Arabidopsis thaliana At4g28706 PfkB-like carbohydrate kinase family protein

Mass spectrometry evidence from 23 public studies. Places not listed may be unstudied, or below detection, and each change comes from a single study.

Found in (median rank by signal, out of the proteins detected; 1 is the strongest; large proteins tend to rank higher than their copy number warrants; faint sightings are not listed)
rosette | rank 1100 of 2500 (1 study)
leaf | rank 1300 of 2900 (6 studies, 520 to 1900)
dry seed | rank 1400 of 2800 (1 study)
leaf epidermis (Arabidopsis thaliana with Fusarium graminearum) | rank 1800 of 3600 (1 study)
seed | rank 2800 of 7800 (1 study)
leaf epidermis | rank 2000 of 3700 (1 study)
seedling (Arabidopsis thaliana with Actinacidiphila bryophytorum) | rank 1600 of 2400 (1 study)
seedling (Arabidopsis thaliana with Actinacidiphila cocklensis) | rank 1600 of 2400 (1 study)
seedling | rank 2400 of 4700 (7 studies, 1600 to 3100)
whole plant | rank 2700 of 4600 (3 studies, 1500 to 2900)
shoot | rank 2900 of 5000 (2 studies, 1600 to 4200)

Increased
seeds of Arabidopsis thaliana accession Cvi-0 vs seeds of Arabidopsis thaliana accession Col-0 | Cvi-0 vs Col-0, imbibed seeds, polysomal fraction | 3.3x (n=3)
Arabidopsis thaliana plants | nitrogen starvation vs control with nitrogen, in atg7 knockout | 1.8x (n=4)
Arabidopsis thaliana plants | carbon starvation vs control with carbon, in atg8 nine-gene mutant | 1.7x (n=4)

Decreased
seedlings of Arabidopsis thaliana Col-0 | 150 mM NaCl for 2 days vs untreated, in Col-0 | 1.5x (n=3)
6-day-old Arabidopsis thaliana Col-0 seedlings | lincomycin vs untreated, in Col-0 | quantified only in Col-0 control (n=3)
whole Arabidopsis thaliana plants | var1-1 mutant vs wild type, under cold stress at 12 °C | 1.8x (n=3)
shoots of 14-day-old Arabidopsis thaliana seedlings grown on MS Gelzan plates | proUBQ10::sfGFP-MfnG (OMY-producing) vs wild type | 1.6x (n=3)
Arabidopsis thaliana Col-0 plants | nitrogen starvation vs control with nitrogen | 3.1x (n=4)